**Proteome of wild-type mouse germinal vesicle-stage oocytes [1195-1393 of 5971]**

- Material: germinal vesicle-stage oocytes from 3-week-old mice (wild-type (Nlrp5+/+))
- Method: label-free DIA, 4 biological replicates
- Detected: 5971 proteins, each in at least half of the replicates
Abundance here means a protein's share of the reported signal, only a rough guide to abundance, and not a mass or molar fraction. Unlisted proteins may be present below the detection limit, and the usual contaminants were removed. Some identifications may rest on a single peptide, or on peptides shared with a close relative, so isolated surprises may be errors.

| Rank | Gene | Description | Share (%) |
| --- | --- | --- | --- |
| 1195 | Parp4 | Protein mono-ADP-ribosyltransferase PARP4 | 0.013 |
| 1196 | Ncbp1 | Nuclear cap-binding protein subunit 1 | 0.013 |
| 1197 | Wdr5 | WD repeat-containing protein 5 | 0.013 |
| 1198 | Mcm7 | DNA replication licensing factor MCM7 | 0.013 |
| 1199 | Map1b | Microtubule-associated protein 1B | 0.013 |
| 1200 | Arih1 | E3 ubiquitin-protein ligase ARIH1 | 0.013 |
| 1201 | Txn | Thioredoxin | 0.013 |
| 1202 | Pmpca | Mitochondrial-processing peptidase subunit alpha | 0.013 |
| 1203 | Arpc3 | Actin-related protein 2/3 complex subunit 3 | 0.013 |
| 1204 | Ngly1 | Peptide-N(4)-(N-acetyl-beta-glucosaminyl)asparagine amidase | 0.013 |
| 1205 | Ppp4c | Serine/threonine-protein phosphatase 4 catalytic subunit | 0.013 |
| 1206 | Rps23 | Small ribosomal subunit protein uS12 | 0.013 |
| 1207 | Map2 | Microtubule-associated protein 2 | 0.013 |
| 1208 | Tacc2 | Transforming acidic coiled-coil-containing protein 2 | 0.013 |
| 1209 | Rps21 | Small ribosomal subunit protein eS21 | 0.013 |
| 1210 | Plcd1 | 1-phosphatidylinositol 4,5-bisphosphate phosphodiesterase delta-1 | 0.013 |
| 1211 | Sdhb | Succinate dehydrogenase [ubiquinone] iron-sulfur subunit, mitochondrial | 0.013 |
| 1212 | Abcf1 | ATP-binding cassette sub-family F member 1 | 0.013 |
| 1213 | Rock2 | Rho-associated protein kinase 2 | 0.013 |
| 1214 | Armc10 | Armadillo repeat-containing protein 10 | 0.013 |
| 1215 | Abhd10 | Palmitoyl-protein thioesterase ABHD10, mitochondrial | 0.013 |
| 1216 | Ube2z | Ubiquitin-conjugating enzyme E2 Z | 0.013 |
| 1217 | Cc2d1b | Coiled-coil and C2 domain-containing protein 1B | 0.013 |
| 1218 | Myl12b | Myosin regulatory light chain 12B | 0.013 |
| 1219 | Ube2a | Ubiquitin-conjugating enzyme E2 A | 0.013 |
| 1220 | Slc12a2 | Solute carrier family 12 member 2 | 0.013 |
| 1221 | Acacb | Acetyl-CoA carboxylase 2 | 0.013 |
| 1222 | Acadvl | Very long-chain specific acyl-CoA dehydrogenase, mitochondrial | 0.013 |
| 1223 | Stk24 | Serine/threonine-protein kinase 24 | 0.013 |
| 1224 | Cnot3 | CCR4-NOT transcription complex subunit 3 | 0.013 |
| 1225 | Oxsr1 | Serine/threonine-protein kinase OSR1 | 0.013 |
| 1226 | Smchd1 | Structural maintenance of chromosomes flexible hinge domain-containing protein 1 | 0.013 |
| 1227 | Ndufs8 | NADH dehydrogenase [ubiquinone] iron-sulfur protein 8, mitochondrial | 0.013 |
| 1228 | Cdc25b | M-phase inducer phosphatase 2 | 0.013 |
| 1229 | Cnot9 | CCR4-NOT transcription complex subunit 9 | 0.013 |
| 1230 | Eif3a | Eukaryotic translation initiation factor 3 subunit A | 0.013 |
| 1231 | Eif3f | Eukaryotic translation initiation factor 3 subunit F | 0.013 |
| 1232 | Nploc4 | Nuclear protein localization protein 4 homolog | 0.013 |
| 1233 | Hnrnpab | Heterogeneous nuclear ribonucleoprotein A/B | 0.012 |
| 1234 | Mtor | Serine/threonine-protein kinase mTOR | 0.012 |
| 1235 | Actl6a | Actin-like protein 6A | 0.012 |
| 1236 | Ugp2 | UTP--glucose-1-phosphate uridylyltransferase | 0.012 |
| 1237 | Ankfy1 | Rabankyrin-5 | 0.012 |
| 1238 | Bzw2 | eIF5-mimic protein 1 | 0.012 |
| 1239 | Plec | Plectin | 0.012 |
| 1240 | Alad | Delta-aminolevulinic acid dehydratase | 0.012 |
| 1241 | Prpf8 | Pre-mRNA-processing-splicing factor 8 | 0.012 |
| 1242 | Mccc1 | Methylcrotonoyl-CoA carboxylase subunit alpha, mitochondrial | 0.012 |
| 1243 | Mospd1 | Motile sperm domain-containing protein 1 | 0.012 |
| 1244 | Clint1 | Clathrin interactor 1 | 0.012 |
| 1245 | Kiaa2013 | Uncharacterized protein KIAA2013 | 0.012 |
| 1246 | Csrp1 | Cysteine and glycine-rich protein 1 | 0.012 |
| 1247 | Cenpm | Centromere protein M | 0.012 |
| 1248 | Fam162a | Protein FAM162A | 0.012 |
| 1249 | Gatad2a | Transcriptional repressor p66 alpha | 0.012 |
| 1250 | Wdsub1 | WD repeat, SAM and U-box domain-containing protein 1 | 0.012 |
| 1251 | Usp47 | Ubiquitin carboxyl-terminal hydrolase 47 | 0.012 |
| 1252 | Arl3 | ADP-ribosylation factor-like protein 3 | 0.012 |
| 1253 | Uqcrfs1 | Cytochrome b-c1 complex subunit Rieske, mitochondrial | 0.012 |
| 1254 | Pmm2 | Phosphomannomutase 2 | 0.012 |
| 1255 | Smc4 | Structural maintenance of chromosomes protein 4 | 0.012 |
| 1256 | Oog1 | Oogenesin-1 | 0.012 |
| 1257 | Pdpk1 | 3-phosphoinositide-dependent protein kinase 1 | 0.012 |
| 1258 | Fus | RNA-binding protein FUS | 0.012 |
| 1259 | Tmem11 | Transmembrane protein 11, mitochondrial | 0.012 |
| 1260 | Osbpl9 | Oxysterol-binding protein-related protein 9 | 0.012 |
| 1261 | Ppp1cc | Serine/threonine-protein phosphatase PP1-gamma catalytic subunit | 0.012 |
| 1262 | Lgalsl2 | Galectin-like protein 2 | 0.012 |
| 1263 | Rhof | Rho-related GTP-binding protein RhoF | 0.012 |
| 1264 | Hmgcs1 | Hydroxymethylglutaryl-CoA synthase, cytoplasmic | 0.012 |
| 1265 | Eif4e3 | Eukaryotic translation initiation factor 4E type 3 | 0.012 |
| 1266 | Parl | Presenilin-associated rhomboid-like protein, mitochondrial | 0.012 |
| 1267 | Atp5pd | ATP synthase peripheral stalk subunit d, mitochondrial | 0.012 |
| 1268 | Crk | Adapter molecule crk | 0.012 |
| 1269 | Pls3 | Plastin-3 | 0.012 |
| 1270 | Fbxo38 | F-box only protein 38 | 0.012 |
| 1271 | Lancl2 | LanC-like protein 2 | 0.012 |
| 1272 | Ctnnd1 | Catenin delta-1 | 0.012 |
| 1273 | Mtatp8 | ATP synthase F(0) complex subunit 8 | 0.012 |
| 1274 | Gfus | GDP-L-fucose synthase | 0.012 |
| 1275 | Bcap29 | B-cell receptor-associated protein 29 | 0.012 |
| 1276 | Czib | CXXC motif containing zinc binding protein | 0.012 |
| 1277 | Q91V76 | Ester hydrolase C11orf54 homolog | 0.012 |
| 1278 | Relch | RAB11-binding protein RELCH | 0.012 |
| 1279 | Septin9 | Septin-9 | 0.012 |
| 1280 | Serbp1 | SERPINE1 mRNA-binding protein 1 | 0.012 |
| 1281 | Sec11a | Signal peptidase complex catalytic subunit SEC11A | 0.012 |
| 1282 | Meak7 | MTOR-associated protein MEAK7 | 0.012 |
| 1283 | Mt-Cyb | Cytochrome b | 0.012 |
| 1284 | Arhgef18 | Rho guanine nucleotide exchange factor 18 | 0.012 |
| 1285 | Carm1 | Histone-arginine methyltransferase CARM1 | 0.012 |
| 1286 | Tpd52 | Tumor protein D52 | 0.012 |
| 1287 | Pon3 | Serum paraoxonase/lactonase 3 | 0.012 |
| 1288 | Dock1 | Dedicator of cytokinesis protein 1 | 0.012 |
| 1289 | Cstf2 | Cleavage stimulation factor subunit 2 | 0.012 |
| 1290 | Wnk1 | Serine/threonine-protein kinase WNK1 | 0.012 |
| 1291 | Adh5 | Alcohol dehydrogenase class-3 | 0.012 |
| 1292 | Chmp4b | Charged multivesicular body protein 4b | 0.012 |
| 1293 | Sms | Spermine synthase | 0.012 |
| 1294 | Bnip3l | BCL2/adenovirus E1B 19 kDa protein-interacting protein 3-like | 0.012 |
| 1295 | Ksr1 | Kinase suppressor of Ras 1 | 0.012 |
| 1296 | Eif3m | Eukaryotic translation initiation factor 3 subunit M | 0.012 |
| 1297 | Calu | Calumenin | 0.012 |
| 1298 | Ap3d1 | AP-3 complex subunit delta-1 | 0.012 |
| 1299 | Pik3r4 | Phosphoinositide 3-kinase regulatory subunit 4 | 0.012 |
| 1300 | Gsto1 | Glutathione S-transferase omega-1 | 0.012 |
| 1301 | U2af2 | Splicing factor U2AF 65 kDa subunit | 0.012 |
| 1302 | Atp6v1e1 | V-type proton ATPase subunit E 1 | 0.012 |
| 1303 | Dhrs1 | Dehydrogenase/reductase SDR family member 1 | 0.012 |
| 1304 | Jpt2 | Jupiter microtubule associated homolog 2 | 0.012 |
| 1305 | Abce1 | ATP-binding cassette sub-family E member 1 | 0.012 |
| 1306 | Cul4a | Cullin-4A | 0.012 |
| 1307 | RtcA | RNA 3'-terminal phosphate cyclase | 0.012 |
| 1308 | Slc27a4 | Long-chain fatty acid transport protein 4 | 0.012 |
| 1309 | Api5 | Apoptosis inhibitor 5 | 0.012 |
| 1310 | Ldhd | Probable D-lactate dehydrogenase, mitochondrial | 0.012 |
| 1311 | Prep | Prolyl endopeptidase | 0.012 |
| 1312 | Glod4 | Glyoxalase domain-containing protein 4 | 0.012 |
| 1313 | Slc27a1 | Long-chain fatty acid transport protein 1 | 0.012 |
| 1314 | Slc25a10 | Mitochondrial dicarboxylate carrier | 0.012 |
| 1315 | Eps8 | Epidermal growth factor receptor kinase substrate 8 | 0.012 |
| 1316 | Nsdhl | Sterol-4-alpha-carboxylate 3-dehydrogenase, decarboxylating | 0.011 |
| 1317 | Naa35 | N-alpha-acetyltransferase 35, NatC auxiliary subunit | 0.011 |
| 1318 | Cdk2 | Cyclin-dependent kinase 2 | 0.011 |
| 1319 | Rnf170 | E3 ubiquitin-protein ligase RNF170 | 0.011 |
| 1320 | Zw10 | Centromere/kinetochore protein zw10 homolog | 0.011 |
| 1321 | Appbp2 | Amyloid protein-binding protein 2 | 0.011 |
| 1322 | Nono | Non-POU domain-containing octamer-binding protein | 0.011 |
| 1323 | Atp2b1 | Plasma membrane calcium-transporting ATPase 1 | 0.011 |
| 1324 | Flii | Protein flightless-1 homolog | 0.011 |
| 1325 | Aldh5a1 | Succinate-semialdehyde dehydrogenase, mitochondrial | 0.011 |
| 1326 | Rala | Ras-related protein Ral-A | 0.011 |
| 1327 | Stx6 | Syntaxin-6 | 0.011 |
| 1328 | Eif4g2 | Eukaryotic translation initiation factor 4 gamma 2 | 0.011 |
| 1329 | Galnt12 | Polypeptide N-acetylgalactosaminyltransferase 12 | 0.011 |
| 1330 | Wdr37 | WD repeat-containing protein 37 | 0.011 |
| 1331 | Sil1 | Nucleotide exchange factor SIL1 | 0.011 |
| 1332 | Amacr | Alpha-methylacyl-CoA racemase | 0.011 |
| 1333 | Drg2 | Developmentally-regulated GTP-binding protein 2 | 0.011 |
| 1334 | Arl8a | ADP-ribosylation factor-like protein 8A | 0.011 |
| 1335 | Rbm14 | RNA-binding protein 14 | 0.011 |
| 1336 | Tfb1m | Dimethyladenosine transferase 1, mitochondrial | 0.011 |
| 1337 | Eif3j1/Eif3j2 | Eukaryotic translation initiation factor 3 subunit J-A | 0.011 |
| 1338 | Rbbp4 | Histone-binding protein RBBP4 | 0.011 |
| 1339 | Mycbp2 | E3 ubiquitin-protein ligase MYCBP2 | 0.011 |
| 1340 | Hsd17b7 | 3-keto-steroid reductase/17-beta-hydroxysteroid dehydrogenase 7 | 0.011 |
| 1341 | Sorbs1 | Sorbin and SH3 domain-containing protein 1 | 0.011 |
| 1342 | Ctnna1 | Catenin alpha-1 | 0.011 |
| 1343 | Pcnt | Pericentrin | 0.011 |
| 1344 | Dcun1d1 | DCN1-like protein 1 | 0.011 |
| 1345 | Sec22b | Vesicle-trafficking protein SEC22b | 0.011 |
| 1346 | Prmt7 | Protein arginine N-methyltransferase 7 | 0.011 |
| 1347 | Sec16a | Protein transport protein Sec16A | 0.011 |
| 1348 | Ppp2r2d | Serine/threonine-protein phosphatase 2A 55 kDa regulatory subunit B delta isoform | 0.011 |
| 1349 | Pdk3 | [Pyruvate dehydrogenase (acetyl-transferring)] kinase isozyme 3, mitochondrial | 0.011 |
| 1350 | Surf4 | Surfeit locus protein 4 | 0.011 |
| 1351 | Pigs | GPI-anchor transamidase component PIGS | 0.011 |
| 1352 | Dock11 | Dedicator of cytokinesis protein 11 | 0.011 |
| 1353 | Trim28 | Transcription intermediary factor 1-beta | 0.011 |
| 1354 | Selenbp1 | Methanethiol oxidase | 0.011 |
| 1355 | Nme2 | Nucleoside diphosphate kinase B | 0.011 |
| 1356 | Timm50 | Mitochondrial import inner membrane translocase subunit TIM50 | 0.011 |
| 1357 | Gdf9 | Growth/differentiation factor 9 | 0.011 |
| 1358 | Gsta2/Gsta1 | Glutathione S-transferase A2 | 0.011 |
| 1359 | Ptgis | Prostacyclin synthase | 0.011 |
| 1360 | Ilf3 | Interleukin enhancer-binding factor 3 | 0.011 |
| 1361 | Matr3 | Matrin-3 | 0.011 |
| 1362 | Picalm | Phosphatidylinositol-binding clathrin assembly protein | 0.011 |
| 1363 | Oga | Protein O-GlcNAcase | 0.011 |
| 1364 | Htatsf1 | 17S U2 SnRNP complex component HTATSF1 | 0.011 |
| 1365 | Lsm2 | U6 snRNA-associated Sm-like protein LSm2 | 0.011 |
| 1366 | Kpna2 | Importin subunit alpha-1 | 0.011 |
| 1367 | Lgals1 | Galectin-1 | 0.011 |
| 1368 | Gcn1 | Stalled ribosome sensor GCN1 | 0.011 |
| 1369 | Nrbp1 | Nuclear receptor-binding protein | 0.011 |
| 1370 | Ndufb4 | NADH dehydrogenase [ubiquinone] 1 beta subcomplex subunit 4 | 0.011 |
| 1371 | Fkbp8 | Peptidyl-prolyl cis-trans isomerase FKBP8 | 0.011 |
| 1372 | Sco1 | Protein SCO1 homolog, mitochondrial | 0.011 |
| 1373 | Atp5mk | ATP synthase F(0) complex subunit k, mitochondrial | 0.011 |
| 1374 | Luzp1 | Leucine zipper protein 1 | 0.011 |
| 1375 | Acsl4 | Long-chain-fatty-acid--CoA ligase 4 | 0.011 |
| 1376 | Mogs | Mannosyl-oligosaccharide glucosidase | 0.011 |
| 1377 | Snrnp70 | U1 small nuclear ribonucleoprotein 70 kDa | 0.011 |
| 1378 | Dctn2 | Dynactin subunit 2 | 0.011 |
| 1379 | Eif4h | Eukaryotic translation initiation factor 4H | 0.011 |
| 1380 | Smc2 | Structural maintenance of chromosomes protein 2 | 0.011 |
| 1381 | Tom1l2 | TOM1-like protein 2 | 0.011 |
| 1382 | Arhgap1 | Rho GTPase-activating protein 1 | 0.011 |
| 1383 | Mapre2 | Microtubule-associated protein RP/EB family member 2 | 0.011 |
| 1384 | Gpcpd1 | Glycerophosphocholine phosphodiesterase GPCPD1 | 0.011 |
| 1385 | Vapb | Vesicle-associated membrane protein-associated protein B | 0.011 |
| 1386 | Rangap1 | Ran GTPase-activating protein 1 | 0.011 |
| 1387 | Snrnp200 | U5 small nuclear ribonucleoprotein 200 kDa helicase | 0.011 |
| 1388 | Serpini1 | Neuroserpin | 0.011 |
| 1389 | Slc12a7 | Solute carrier family 12 member 7 | 0.011 |
| 1390 | Prkag1 | 5'-AMP-activated protein kinase subunit gamma-1 | 0.011 |
| 1391 | Ncln | BOS complex subunit NCLN | 0.011 |
| 1392 | Pisd | Phosphatidylserine decarboxylase proenzyme, mitochondrial | 0.011 |
| 1393 | Atg12 | Ubiquitin-like protein ATG12 | 0.011 |